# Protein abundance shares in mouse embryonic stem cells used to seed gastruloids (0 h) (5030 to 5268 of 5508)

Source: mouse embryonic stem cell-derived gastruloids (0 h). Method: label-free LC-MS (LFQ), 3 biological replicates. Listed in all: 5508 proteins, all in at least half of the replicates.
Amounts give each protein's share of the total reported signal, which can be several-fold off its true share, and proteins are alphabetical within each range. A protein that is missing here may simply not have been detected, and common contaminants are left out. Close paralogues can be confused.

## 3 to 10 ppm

| gene | name |
| --- | --- |
| 2410004B18Rik | UPF0690 protein C1orf52 homolog |
| Abcb6 | ATP-binding cassette sub-family B member 6 |
| Abhd10 | Palmitoyl-protein thioesterase ABHD10, mitochondrial |
| Actr6 | Actin-related protein 6 |
| Aff4 | AF4/FMR2 family member 4 |
| Agpat2 | 1-acyl-sn-glycerol-3-phosphate acyltransferase beta |
| Amacr | Alpha-methylacyl-CoA racemase |
| Amph | Amphiphysin |
| Anapc10 | Anaphase-promoting complex subunit 10 |
| Anks1a | Ankyrin repeat and SAM domain-containing protein 1A |
| Aptx | Aprataxin |
| Arhgap11a | Rho GTPase-activating protein 11A |
| Arhgap19 | Rho GTPase-activating protein 19 |
| Arid5b | AT-rich interactive domain-containing protein 5B |
| Arxes2/Arxes1 | Adipocyte-related X-chromosome expressed sequence 2 |
| Asap2 | Arf-GAP with SH3 domain, ANK repeat and PH domain-containing protein 2 |
| Atpaf1 | ATP synthase mitochondrial F1 complex assembly factor 1 |
| AU015836 | Mitochondrial intermembrane space import and assembly protein 40 |
| Aup1 | Lipid droplet-regulating VLDL assembly factor AUP1 |
| Avl9 | Late secretory pathway protein AVL9 homolog |
| Babam1 | BRISC and BRCA1-A complex member 1 |
| Bnip3l | BCL2/adenovirus E1B 19 kDa protein-interacting protein 3-like |
| Borcs5 | BLOC-1-related complex subunit 5 |
| Brap | BRCA1-associated protein |
| Brwd1 | Bromodomain and WD repeat-containing protein 1 |
| Bspry | B box and SPRY domain-containing protein |
| Ca13 | Carbonic anhydrase 13 |
| Cacul1 | CDK2-associated and cullin domain-containing protein 1 |
| Camk2b | Calcium/calmodulin-dependent protein kinase type II subunit beta |
| Camk2d | Calcium/calmodulin-dependent protein kinase type II subunit delta |
| Cap2 | Adenylyl cyclase-associated protein 2 |
| Cars2 | Probable cysteine--tRNA ligase, mitochondrial |
| Ccdc61 | Centrosomal protein CCDC61 |
| Ccnl2 | Cyclin-L2 |
| Cd276 | CD276 antigen |
| Cdan1 | Codanin-1 |
| Cfap298 | Cilia- and flagella-associated protein 298 |
| Clcn5 | H(+)/Cl(-) exchange transporter 5 |
| Clspn | Claspin |
| Cobl | Protein cordon-bleu |
| Csnk1e | Casein kinase I isoform epsilon |
| Cyb5r4 | Cytochrome b5 reductase 4 |
| D030056L22Rik | Uncharacterized protein C9orf40 homolog |
| Dcp2 | m7GpppN-mRNA hydrolase |
| Dctd | Deoxycytidylate deaminase |
| Ddhd2 | Triacylglycerol hydrolase DDHD2 |
| Ddx28 | Probable ATP-dependent RNA helicase DDX28 |
| Dgke | Diacylglycerol kinase epsilon |
| Dmrt1 | Doublesex- and mab-3-related transcription factor 1 |
| Dppa3 | Developmental pluripotency-associated protein 3 |
| Dtnb | Dystrobrevin beta |
| Eef2kmt | Protein-lysine N-methyltransferase EEF2KMT |
| Emc6 | ER membrane protein complex subunit 6 |
| Enox1 | Ecto-NOX disulfide-thiol exchanger 1 |
| Exd2 | Exonuclease 3'-5' domain-containing protein 2 |
| Exo1 | Exonuclease 1 |
| Fbxo7 | F-box only protein 7 |
| Gan | Gigaxonin |
| Ggps1 | Geranylgeranyl pyrophosphate synthase |
| Git2 | ARF GTPase-activating protein GIT2 |
| Gli3 | Transcriptional activator GLI3 |
| Gm10324 |  |
| Gm29394 | Uncharacterized protein C8orf76 homolog |
| Gm35315 | Predicted gene, 35315 |
| Gpam | Glycerol-3-phosphate acyltransferase 1, mitochondrial |
| Gpatch1 | G patch domain-containing protein 1 |
| Gpsm1 | G-protein-signaling modulator 1 |
| Gpx8 | Probable glutathione peroxidase 8 |
| Gse1 | Genetic suppressor element 1 |
| Gspt2 | Eukaryotic peptide chain release factor GTP-binding subunit ERF3B |
| Gstp2 | Glutathione S-transferase P 2 |
| Gyg1 | Glycogenin-1 |
| Gzf1 | GDNF-inducible zinc finger protein 1 |
| Hdgfl3 | Hepatoma-derived growth factor-related protein 3 |
| Heatr5a | HEAT repeat-containing protein 5A |
| Homer3 | Homer protein homolog 3 |
| Ice2 | Little elongation complex subunit 2 |
| Ifrd1 | Interferon-related developmental regulator 1 |
| Ift20 | Intraflagellar transport protein 20 homolog |
| Ift22 | Intraflagellar transport protein 22 homolog |
| Igtp | Immunity-related GTPase family M protein 3 |
| Ikbip | Inhibitor of nuclear factor kappa-B kinase-interacting protein |
| Inip | SOSS complex subunit C |
| Ino80 | Chromatin-remodeling ATPase INO80 |
| Ino80c | INO80 complex subunit C |
| Ints15 | Integrator complex subunit 15 |
| Itfg2 | KICSTOR complex protein ITFG2 |
| Kat6b | Histone acetyltransferase KAT6B |
| Kbtbd2 | Kelch repeat and BTB domain-containing protein 2 |
| Kctd10 | BTB/POZ domain-containing adapter for CUL3-mediated RhoA degradation protein 3 |
| Kif14 | Kinesin-like protein KIF14 |
| L1Md-Tf29 | LINE-1 retrotransposable element ORF1 protein |
| Lclat1 | Lysocardiolipin acyltransferase 1 |
| Ldhc | L-lactate dehydrogenase C chain |
| Lpcat4 | Lysophospholipid acyltransferase LPCAT4 |
| Lrch3 | DISP complex protein LRCH3 |
| Lrrc20 | Leucine-rich repeat-containing protein 20 |
| Lrrc41 | Leucine-rich repeat-containing protein 41 |
| Lrrc8a | Volume-regulated anion channel subunit LRRC8A |
| Map4k4 | Mitogen-activated protein kinase kinase kinase kinase 4 |
| Med10 | Mediator of RNA polymerase II transcription subunit 10 |
| Med11 | Mediator of RNA polymerase II transcription subunit 11 |
| Med31 | Mediator of RNA polymerase II transcription subunit 31 |
| Mef2d | Myocyte-specific enhancer factor 2D |
| mKIAA1381 | Conserved oligomeric Golgi complex subunit 1 |
| Mlxip | MLX-interacting protein |
| Mme | Neprilysin |
| Mob2 | MOB kinase activator 2 |
| Mrpl51 | Large ribosomal subunit protein mL51 |
| Mrps10 | Small ribosomal subunit protein uS10m |
| Myd88 | Myeloid differentiation primary response protein MyD88 |
| Nav2 | Neuron navigator 2 |
| Ncam1 | Neural cell adhesion molecule 1 |
| Nccrp1 | F-box only protein 50 |
| Ncoa2 | Nuclear receptor coactivator 2 |
| Ndufaf4 | NADH dehydrogenase [ubiquinone] 1 alpha subcomplex assembly factor 4 |
| Ndufaf6 | NADH dehydrogenase (ubiquinone) complex I, assembly factor 6 |
| Nenf | Neudesin |
| Nkap | NF-kappa-B-activating protein |
| Nsun6 | tRNA (cytosine(72)-C(5))-methyltransferase NSUN6 |
| Nudt4 | Diphosphoinositol polyphosphate phosphohydrolase 2 |
| Os9 | Protein OS-9 |
| Pank2 | Pantothenate kinase 2, mitochondrial |
| Parp12 | Protein mono-ADP-ribosyltransferase PARP12 |
| Pars2 | Probable proline--tRNA ligase, mitochondrial |
| Pfkfb1 | 6-phosphofructo-2-kinase/fructose-2,6-bisphosphatase 1 |
| Pgpep1 | Pyroglutamyl-peptidase 1 |
| Phf11 | PHD finger protein 11 |
| Phlda3 | Pleckstrin homology-like domain family A member 3 |
| Pi4k2b | Phosphatidylinositol 4-kinase type 2-beta |
| Piezo1 | Piezo-type mechanosensitive ion channel component 1 |
| Pim2 | Serine/threonine-protein kinase pim-2 |
| Pithd1 | PITH domain-containing protein 1 |
| Pkn1 | Serine/threonine-protein kinase N1 |
| Plaat3 | Phospholipase A and acyltransferase 3 |
| Plcb4 | Phosphoinositide phospholipase C |
| Plch1 | 1-phosphatidylinositol 4,5-bisphosphate phosphodiesterase eta-1 |
| Plin2 | Perilipin-2 |
| Pms2 | Mismatch repair endonuclease PMS2 |
| Poglut3 | Protein O-glucosyltransferase 3 |
| Polg | DNA polymerase subunit gamma-1 |
| Polr3g | DNA-directed RNA polymerase III subunit RPC7 |
| Pomp | Proteasome maturation protein |
| Pop7 | Ribonuclease P protein subunit p20 |
| Ppic | Peptidyl-prolyl cis-trans isomerase C |
| Prdm2 | PR domain zinc finger protein 2 |
| Pstk | L-seryl-tRNA(Sec) kinase |
| Rab27a | Ras-related protein Rab-27A |
| Rabgef1 | Rab5 GDP/GTP exchange factor |
| Rad54l | DNA repair and recombination protein RAD54-like |
| Rapgef1 | CRK SH3-binding GNRP |
| Rapgef6 | Rap guanine nucleotide exchange factor (GEF) 6 |
| Rcc1l | RCC1-like G exchanging factor-like protein |
| Recql | ATP-dependent DNA helicase Q1 |
| Rnf10 | E3 ubiquitin-protein ligase RNF10 |
| Ror2 | Tyrosine-protein kinase transmembrane receptor ROR2 |
| Rps6ka5 | Ribosomal protein S6 kinase alpha-5 |
| Samd1 | Sterile alpha motif domain-containing protein 1 |
| Sec14l2 | SEC14-like protein 2 |
| Sephs2 | Selenide, water dikinase 2 |
| Serpine2 | Glia-derived nexin |
| Ska2 | SKA complex subunit 2 |
| Slain2 | SLAIN motif-containing protein 2 |
| Slc38a1 | Sodium-coupled neutral amino acid symporter 1 |
| Slc39a11 | Zinc transporter ZIP11 |
| Slc39a4 | Zinc transporter ZIP4 |
| Snx8 | Sorting nexin-8 |
| Spint1 | Kunitz-type protease inhibitor 1 |
| Stard3nl | STARD3 N-terminal-like protein |
| Stk39 | STE20/SPS1-related proline-alanine-rich protein kinase |
| Sufu | Suppressor of fused homolog |
| Suv39h1 | Histone-lysine N-methyltransferase SUV39H1 |
| Synj1 | Synaptojanin-1 |
| Taf1 | Transcription initiation factor TFIID subunit 1 |
| Taf6l | TAF6-like RNA polymerase II p300/CBP-associated factor-associated factor 65 kDa subunit 6L |
| Tbc1d10b | TBC1 domain family member 10B |
| Tbc1d22a | TBC1 domain family member 22A |
| Tbc1d23 | TBC1 domain family member 23 |
| Tbc1d25 | TBC1 domain family member 25 |
| Tfeb | Transcription factor EB |
| Timm22 | Mitochondrial import inner membrane translocase subunit Tim22 |
| Tlcd1 | TLC domain-containing protein 1 |
| Tmem147 | BOS complex subunit TMEM147 |
| Tmem161a | Transmembrane protein 161A |
| Tmem30a | Cell cycle control protein 50A |
| Tmt1a | AAM-B protein |
| Tnk1 | Non-receptor tyrosine-protein kinase TNK1 |
| Tprg1l | Tumor protein p63-regulated gene 1-like protein |
| Trabd | TraB domain-containing protein |
| Trim41 | E3 ubiquitin-protein ligase TRIM41 |
| Trp53bp1 | Uncharacterized protein |
| Tspan13 | Tetraspanin-13 |
| Tspan14 | Tetraspanin-14 |
| Tti1 | TELO2-interacting protein 1 homolog |
| Ube2j1 | Ubiquitin-conjugating enzyme E2 J1 |
| Uckl1 | Uridine-cytidine kinase-like 1 |
| Unc119 | Protein unc-119 homolog A |
| Vangl2 | Vang-like protein 2 |
| Vil1 | Villin-1 |
| Vps37c | Vacuolar protein sorting-associated protein 37C |
| Vps39 | Vam6/Vps39-like protein |
| Vps4a | Vacuolar protein sorting-associated protein 4A |
| Wdr62 | WD repeat-containing protein 62 |
| Wdr81 | WD repeat-containing protein 81 |
| Wwc2 | Protein WWC2 |
| Xpc | DNA repair protein complementing XP-C cells homolog |
| Zbtb11 | Zinc finger and BTB domain-containing protein 11 |
| Zc3hav1l | Zinc finger CCCH-type antiviral protein 1-like |
| Zcchc9 | Zinc finger CCHC domain-containing protein 9 |
| Zfand5 | AN1-type zinc finger protein 5 |
| Zfp640 | KRAB zinc finger protein 6D |
| Zfp808 | Predicted gene, EG630579 |
| Zfp91 | E3 ubiquitin-protein ligase ZFP91 |
| Zgpat | Zinc finger CCCH-type with G patch domain-containing protein |
| Zic2 | Zinc finger protein ZIC 2 |
| Znf740 | Zinc finger protein 740 |

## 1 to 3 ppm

| gene | name |
| --- | --- |
| Actn3 | Alpha-actinin-3 |
| Atg13 | Autophagy-related protein 13 |
| Brpf1 | Peregrin |
| Cgnl1 | Cingulin-like protein 1 |
| Dhx32 | Putative pre-mRNA-splicing factor ATP-dependent RNA helicase DHX32 |
| Eef1akmt4-Ece2 | EEF1AKMT4-ECE2 readthrough transcript protein |
| Fam117b | Protein FAM117B |
| Ggnbp2 | Gametogenetin-binding protein 2 |
| Hectd3 | E3 ubiquitin-protein ligase HECTD3 |
| Ift25 | Intraflagellar transport protein 25 homolog |
| Itsn2 | Intersectin-2 |
| Mau2 | MAU2 chromatid cohesion factor homolog |
| Nudt19 | Acyl-coenzyme A diphosphatase NUDT19 |
| Phldb2 | Pleckstrin homology-like domain family B member 2 |
| Polr2i | DNA-directed RNA polymerase II subunit RPB9 |
| Q8BGC1 | UPF0489 protein C5orf22 homolog |
| Rab6b | Ras-related protein Rab-6B |
| Rassf2 | Ras association domain-containing protein 2 |
| Stat5b | Signal transducer and activator of transcription 5B |
| Tap2 | Antigen peptide transporter 2 |
| Trappc13 | Trafficking protein particle complex subunit 13 |
| Uprt | Uracil phosphoribosyltransferase homolog |
| Wdr59 | GATOR2 complex protein WDR59 |